Title: Slamf1, Signaling lymphocytic activation molecule, Mus musculus

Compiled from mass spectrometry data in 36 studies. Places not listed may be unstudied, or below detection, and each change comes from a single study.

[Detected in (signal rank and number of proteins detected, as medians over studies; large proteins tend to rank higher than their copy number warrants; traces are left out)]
• γδT17 cells [rank 2400 of 6100 (1 study)]
• CD8+ T cells [rank 2500 of 6800 (3 studies, 1700 to 3300)]
• lymph node T cells [rank 2600 of 7000 (1 study)]
• Th2 cells [rank 2700 of 7200 (2 studies, 1800 to 3700)]
• T-cell blasts [rank 2300 of 4100 (1 study)]
• Th17 cells [rank 2500 of 4600 (2 studies, 1200 to 3800)]
• activated B cells [rank 3400 of 7800 (2 studies, 1200 to 5500)]
• Ba/F3 cells [rank 2900 of 5700 (1 study)]
• CD4+ T cells [rank 3300 of 7100 (5 studies, 2500 to 4800)]
• spleen [rank 3900 of 8200 (6 studies, 2400 to 5400)]
• activated splenocytes [rank 3100 of 5000 (1 study)]
• thymus [rank 4600 of 7800 (3 studies, 1800 to 5300)]
• femur [rank 4100 of 6200 (1 study)]
• B cells [rank 4100 of 6000 (1 study)]
• bone marrow [rank 5100 of 7600 (2 studies, 4100 to 6100)]

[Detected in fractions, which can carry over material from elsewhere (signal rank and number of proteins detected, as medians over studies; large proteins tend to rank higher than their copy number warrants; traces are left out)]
• T-cell blasts, exosomes [rank 430 of 3100 (1 study)]
• T-cell blasts, T-cell immunological synaptosomes [rank 490 of 3300 (1 study)]

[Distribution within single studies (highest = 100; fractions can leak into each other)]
• lung 100, thymus 31, spleen 5

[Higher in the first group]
• TLR9 ligand added vs none, in Rock1 knockout B cells stimulated with anti-IgM and anti-CD40 — splenic CD23+ B cells from mice, purified and stimulated in vitro — 1.3-fold (n=4)
• anti-CD40 + IL-4 (40 h) vs naive — B cells purified from lymph nodes of adult C57BL/6 mice — 2-fold (n=3)
• CD3/CD28 activation for 24 h vs non-stimulated, empty vector — primary CD4+ T cells from mice transduced with an empty vector — 1.6-fold (n=4)
• CD3/CD28 stimulation for 48 h vs not stimulated, Foxk1 knockout — CD8+ T cells from wild-type mice — 10-fold (n=4)
• 4.5 h anti-CD3 restimulation vs IL-2 only, wild type — in vitro activated cytotoxic T lymphocytes from mouse, maintained in IL-2 — 2.3-fold (n=4)
• anti-CD3 restimulation (4.5 h) vs IL-2 maintained unstimulated, both untreated — mouse cytotoxic T lymphocytes (CD8+ effector T cells) expanded in culture — 1.7-fold (n=4)
• 24 h activation with anti-CD3/CD28 vs resting, young mice — naive CD4+ T cells purified from spleens of mice — quantified only in young activated (n=3)
• 4 weeks vs 1 week of age — spleen of C57BL/6J mice — 2.2-fold (n=10)
• hypoxia vs normoxia, wild type — murine T cells — 2.2-fold (n=4)

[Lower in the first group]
• activated vs naive — primary B cells from mouse lymph nodes — 4.5-fold (n=3)
• anti-IgM + anti-CD40 (40 h) vs naive — B cells purified from lymph nodes of adult C57BL/6 mice — 2.8-fold (n=3)
• anti-IgM + anti-CD40 + IL-4 (40 h) vs naive — B cells purified from lymph nodes of adult C57BL/6 mice — 4.5-fold (n=3)
• anti-IgM + IL-4 (40 h) vs naive — B cells purified from lymph nodes of adult C57BL/6 mice — 14-fold (n=3)
• PD184352 (2 uM) vs no inhibitor, both GP33-stimulated for 24 h — CD8 T cells sorted from lymph nodes of P14 TCR-transgenic mice after in vitro peptide stimulation — 2-fold (n=3)
• cycloheximide vs none, during 4.5 h anti-CD3 restimulation, wild type — in vitro activated cytotoxic T lymphocytes from mouse, maintained in IL-2 — 2-fold (n=4)
• bleomycin-induced fibrosis at day 28 vs healthy day 0 — lung tissue of mice — 1.8-fold (n=4)
• Stat3 S727 mutant vs wild type — in vitro differentiated Th17 T cells from mouse — 1.6-fold (n=4)

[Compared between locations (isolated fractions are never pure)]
• lung vs kidney — Mus musculus — quantified only in lung (n=3)
• TIS vs parental cell lysate — Mus musculus T-cell blasts — 19-fold higher (n=3)
• exosomes vs parental cell lysate — Mus musculus T-cell blasts — 39-fold higher (n=3)
• TIS vs parental cell lysate — Mus musculus T-cell blasts — 44-fold higher (n=3)
• exosomes vs parental cell lysate — Mus musculus T-cell blasts — 54-fold higher (n=3)
• CD8+ vs CD4+ T-cell blast lysate — Mus musculus T-cell blasts — 4.1-fold lower (n=3)
• thymus vs spleen — Mus musculus — 3.8-fold higher (n=3)